# ATP5MF (ATP synthase subunit f, mitochondrial), Equus caballus

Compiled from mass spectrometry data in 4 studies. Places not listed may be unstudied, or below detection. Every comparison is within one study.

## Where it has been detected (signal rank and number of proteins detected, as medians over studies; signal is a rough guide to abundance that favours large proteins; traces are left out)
left ventricle  rank 220 of 2700 (1 study)
right atrium  rank 340 of 3000 (1 study)
left atrium  rank 360 of 2800 (2 studies, 320 to 410)
deep digital flexor tendon  rank 520 of 3900 (1 study)
articular cartilage  rank 710 of 3000 (1 study)
superficial digital flexor tendon  rank 920 of 4600 (1 study)
common digital extensor tendon  rank 850 of 3800 (1 study)